## Sarcospan (Sspn) in Mus musculus

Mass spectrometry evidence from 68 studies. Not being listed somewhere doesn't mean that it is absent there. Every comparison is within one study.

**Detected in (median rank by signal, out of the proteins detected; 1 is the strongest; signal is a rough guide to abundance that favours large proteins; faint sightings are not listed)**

superior mesenteric artery; no. 270 of 2400 (1 study)
left ventricle; no. 530 of 4800 (3 studies, 500 to 950)
thoracic aorta; no. 880 of 7900 (1 study)
right ventricle; no. 760 of 4800 (2 studies, 490 to 1000)
nucleus pulposus; no. 850 of 4300 (1 study)
soleus muscle; no. 1100 of 4800 (5 studies, 790 to 2200)
tibialis anterior muscle; no. 940 of 3000 (1 study)
quadriceps muscle; no. 1300 of 3700 (2 studies)
heart; no. 1500 of 4500 (15 studies, middle half 760 to 1900)
gastrocnemius muscle; no. 1300 of 3400 (5 studies, 650 to 1700)
skeletal muscle; no. 1400 of 3800 (8 studies, middle half 880 to 1800)
heart left ventricle; no. 1800 of 5100 (1 study)
sciatic nerve; no. 2100 of 6700 (4 studies, 1600 to 2500)
gonadal white adipocytes; no. 2300 of 7600 (1 study)
cardiomyocytes; no. 2000 of 5800 (2 studies, 700 to 3400)
skeletal muscle fibers; no. 1200 of 1800 (1 study)
stomach; no. 2900 of 8000 (2 studies, 2100 to 3700)
dorsal root ganglion; no. 3100 of 8800 (2 studies, 2900 to 3200)
C2C12 cells; no. 2900 of 7200 (1 study)
cardiac outflow tract; no. 2800 of 6200 (1 study)
subcutaneous white adipose tissue; no. 3000 of 6900 (2 studies)
adipose tissue; no. 3000 of 6500 (1 study)
intestine; no. 3700 of 8000 (1 study)
subcutaneous adipose tissue; no. 3900 of 8700 (1 study)
brown adipose tissue; no. 2900 of 4700 (5 studies, 1500 to 3500)
colon; no. 4000 of 8200 (4 studies, 190 to 6300)
jejunum; no. 4000 of 7600 (2 studies, 2200 to 5900)
hippocampus; no. 4100 of 6800 (1 study)
visceral adipose tissue; no. 4700 of 8700 (1 study)
paw skin; no. 4600 of 6900 (2 studies, 4300 to 4900)
spleen; no. 5500 of 8500 (2 studies)

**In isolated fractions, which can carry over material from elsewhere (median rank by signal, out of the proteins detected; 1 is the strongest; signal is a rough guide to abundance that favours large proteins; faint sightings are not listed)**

tail tendon, soluble fraction; no. 680 of 2600 (1 study)
heart, mitochondria; no. 840 of 3000 (1 study)

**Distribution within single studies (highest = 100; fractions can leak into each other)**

sciatic nerve 100, dorsal root ganglion 62, dorsal spinal cord 39, paw skin 27
fractions of 4T1 cells: motile vesicles 100, small extracellular vesicles 75, 2800 g pellet 36, large extracellular vesicles 31, down to blebbisomes 30

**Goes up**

Zbed6 knockout vs wild type — C2C12 mouse myoblast cells — 1.6×
high-fat diet-induced obesity vs chow-fed control — inguinal white adipose tissue of adult male C57BL/6J mice — 2.2× (n=5)
bleomycin (21 days) vs PBS, in wild type — lung of adult C57BL/6J mice — 1.4× (n=3)
cligosiban vs vehicle gel, both with imiquimod — back skin of adult mice — 1.6× (n=6)
exercise training vs sedentary — triceps muscle of mice — quantified only in Trained (n=5)

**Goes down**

Emc3 knockout vs floxed control — brown adipose tissue of mice — 1.9× (n=3)
Pkp2 conditional knockout vs control — right ventricle of mice — 1.6× (n=5)
smooth muscle-specific LRP1 knockout vs wild type — superior mesenteric artery of 14-week-old mice — 3.6× (n=4)

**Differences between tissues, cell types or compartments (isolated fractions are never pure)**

MoVes vs large EVs — extracellular vesicles from mouse 4T1 breast cancer cells — 2.5× higher (n=3)
dorsal spinal cord vs dorsal root ganglia — Mus musculus — 1.5× lower (n=6)